## ipp Inorganic pyrophosphatase, Haloferax volcanii

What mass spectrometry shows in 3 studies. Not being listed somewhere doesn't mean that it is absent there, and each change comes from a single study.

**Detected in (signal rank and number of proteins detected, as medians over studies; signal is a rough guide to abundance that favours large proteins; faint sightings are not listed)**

• cultured cells — rank 140 of 2100 (2 studies, 130 to 140)

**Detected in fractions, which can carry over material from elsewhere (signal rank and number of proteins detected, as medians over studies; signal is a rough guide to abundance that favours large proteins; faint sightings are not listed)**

• cultured cells, soluble fraction — rank 120 of 2200 (1 study)
• cultured cells, membranes — rank 310 of 2200 (1 study)